Title: TG 18:0_18:1_18:1

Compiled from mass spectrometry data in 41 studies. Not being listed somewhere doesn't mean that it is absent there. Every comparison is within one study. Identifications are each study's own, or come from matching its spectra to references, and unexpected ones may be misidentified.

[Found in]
• blood plasma (Mus musculus)  3 studies
• blood plasma (Homo sapiens)  2 studies
• left ventricle (Homo sapiens)  2 studies
• brain (Mus musculus)  2 studies
• ear skin (Mus musculus)  2 studies
• heart (Mus musculus)  2 studies
• blood serum (Mus musculus)  2 studies
• basal ganglia (Mus musculus)  2 studies
• cerebellum (Mus musculus)  2 studies
• cerebral cortex (Mus musculus)  2 studies
• hippocampus (Mus musculus)  2 studies
• hypothalamus (Mus musculus)  2 studies
• medulla (Mus musculus)  2 studies
• midbrain (Mus musculus)  2 studies
• olfactory bulb (Mus musculus)  2 studies
• pons (Mus musculus)  2 studies
• thalamus (Mus musculus)  2 studies
• lung (Mus musculus)  2 studies
• liver (Mus musculus)  2 studies
• whole organism (Caenorhabditis elegans)  1 study
• Abram cells (Canis lupus familiaris)  1 study
• Angus cells (Canis lupus familiaris)  1 study
• C2 cells (Canis lupus familiaris)  1 study
• CML10C2 cells (Canis lupus familiaris)  1 study
• CML6M cells (Canis lupus familiaris)  1 study
• CMT12 cells (Canis lupus familiaris)  1 study
• CMT27 cells (Canis lupus familiaris)  1 study
• D17 cells (Canis lupus familiaris)  1 study
• Den-HSA cells (Canis lupus familiaris)  1 study
• Gracie cells (Canis lupus familiaris)  1 study
• HMPOS cells (Canis lupus familiaris)  1 study
• Jones cells (Canis lupus familiaris)  1 study
• Moresco cells (Canis lupus familiaris)  1 study
• OSA8 cells (Canis lupus familiaris)  1 study
• Tyler1 cells (Canis lupus familiaris)  1 study
• Yamane cells (Canis lupus familiaris)  1 study
• skeletal muscle (Danio rerio)  1 study
• head (Drosophila melanogaster)  1 study
• whole body (Haemonchus contortus)  1 study
• latex (Hevea brasiliensis)  1 study
• latex (Hevea guianensis)  1 study
• latex (Hevea pauciflora)  1 study
• latex (Hevea spruceana)  1 study
• HEK293 cells (Homo sapiens)  1 study
• dedifferentiated liposarcoma cells (Homo sapiens)  1 study
• bone (Homo sapiens)  1 study
• superior frontal grey matter (Homo sapiens)  1 study
• superior frontal white matter (Homo sapiens)  1 study
• superior parietal grey matter (Homo sapiens)  1 study
• superior parietal white matter (Homo sapiens)  1 study
• A375 cells (Homo sapiens)  1 study
• HCT116 spheroids (Homo sapiens)  1 study
• HT-29 spheroids (Homo sapiens)  1 study
• U2OS cells (Homo sapiens)  1 study
• MIA PaCa-2 cells (Homo sapiens)  1 study
• blood (Homo sapiens)  1 study
• feces (Homo sapiens)  1 study
• dorsolateral prefrontal cortex (Homo sapiens)  1 study
• brown adipose tissue (Mus musculus)  1 study
• feces (Mus musculus)  1 study
• small intestine (Mus musculus)  1 study
• gastroesophageal junction (Mus musculus)  1 study
• lung (Mus musculus with Mycobacterium tuberculosis)  1 study
• adipose tissue (Mus musculus)  1 study
• inguinal adipose tissue (Mus musculus)  1 study
• perigonadal adipose tissue (Mus musculus)  1 study
• bone marrow myeloid cells (Mus musculus)  1 study
• CD8+ T cells (Mus musculus)  1 study
• bone marrow-derived macrophages (Mus musculus)  1 study
• perigonadal white adipose tissue (Mus musculus)  1 study

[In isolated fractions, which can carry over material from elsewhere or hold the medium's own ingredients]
• culture medium (Homo sapiens)  1 study
• endothelial cells, extracellular vesicles (Mus musculus)  1 study
• heart, mitochondria (Mus musculus)  1 study
• culture medium (Mus musculus)  1 study

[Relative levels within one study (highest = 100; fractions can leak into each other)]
• Mus musculus: hypothalamus 100, medulla 92, hippocampus 78, cerebellum 72, down to olfactory bulb 41

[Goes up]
• Alport syndrome vs healthy control — blood plasma of adult human donors — 1.6x (n=20)
• diabetic kidney disease vs healthy control — blood plasma of adult human donors — 1.7x (n=15)
• LPS plus IFNγ vs untreated — bone marrow-derived macrophages from mice — 17x (n=4)
• phosphoethanolamine (5 days) vs control medium — activated OT-I CD8+ T cells from mice expanded in culture — 1.6x (n=5)
• hepatocyte-conditioned medium vs fresh medium — culture medium (glucose-free DMEM with 10 mM fructose and 10% dialyzed FBS) conditioned by primary hepatocytes from C57BL/6 mice vs fresh culture medium (glucose-free DMEM with 10 mM fructose and 10% dialyzed FBS) with no cells — 2.5x (n=3)
• dimerizer (24 h) vs untreated — human U2OS osteosarcoma cells expressing Dmr-PERK — 1.7x (n=3)

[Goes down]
• swim training (4 weeks) vs non-swimming — blood plasma of adult male FVB/N mice — 1.9x (n=6)
• Spade vs wild type at 10 weeks — ear skin of mice at 10 weeks of age — 5.3x (n=3)
• severe transverse aortic constriction vs sham surgery — hearts (ventricles) of adult male FVB/N mice — 1.7x (n=5)
• 12 weeks after Mycobacterium tuberculosis infection vs uninfected — lung of adult female BALB/c mice — 1.5x (n=5)

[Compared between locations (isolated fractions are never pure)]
• hippocampus vs cerebral cortex — brain regions of 92-week-old wild-type C57BL/6N mice — 1.9x higher (n=16)